# 9(10)-EpODE

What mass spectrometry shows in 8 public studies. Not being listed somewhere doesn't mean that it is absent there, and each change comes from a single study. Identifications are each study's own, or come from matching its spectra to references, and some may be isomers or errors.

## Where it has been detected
- blood plasma (Homo sapiens): 3 studies
- corpus luteum (Bos taurus): 1 study
- bronchoalveolar lavage fluid (Macaca mulatta): 1 study
- left lung (Macaca mulatta): 1 study
- right lung (Macaca mulatta): 1 study
- trachea (Macaca mulatta): 1 study
- adipose tissue (Mus musculus): 1 study
- blood plasma (Mus musculus): 1 study
- blood plasma (Ovis aries): 1 study
- adipose tissue (Ovis aries): 1 study

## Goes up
- NAFLD vs healthy control, in blood plasma of adult humans: 2-fold (n=18)

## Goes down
- coconut oil high-fat diet vs chow diet, in blood plasma of male C57BL/6N mice fed for 24 weeks: 2.9-fold (n=4)